1810009N02Rik – Uncharacterized protein, Mus musculus

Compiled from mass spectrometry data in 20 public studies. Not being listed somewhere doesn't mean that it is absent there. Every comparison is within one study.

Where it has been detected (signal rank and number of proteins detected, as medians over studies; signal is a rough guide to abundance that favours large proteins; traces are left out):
• RAW264.7 cells (Mus musculus with Streptococcus suis); no. 1900 of 2800 (1 study)
• lung; no. 3300 of 7400 (2 studies, 3100 to 3400)
• liver; no. 3000 of 5000 (8 studies, middle half 2600 to 3500)
• CD8+ T cells; no. 3900 of 7900 (1 study)
• striatum; no. 4100 of 7800 (1 study)
• prefrontal cortex; no. 3800 of 6200 (1 study)
• thalamus; no. 4600 of 8800 (1 study)
• somites; no. 4800 of 7800 (1 study)
• B cells; no. 4900 of 7500 (1 study)
• anterior presomitic mesoderm; no. 5000 of 7800 (1 study)
• posterior presomitic mesoderm; no. 5300 of 7800 (1 study)
• embryonic fibroblasts; no. 5300 of 7700 (1 study)

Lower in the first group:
• cerebellum of adult mice | insulin glargine vs vehicle, in Atm knockout | 2.3-fold (n=3)

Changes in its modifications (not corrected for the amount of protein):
• S21 phosphorylation (Q9D927): quiescent primary lung fibroblasts from mice, grown to confluence in culture | 450 mOsm/l medium vs 350 mOsm/l control, both at 37 °C | 1.3-fold lower (n=2)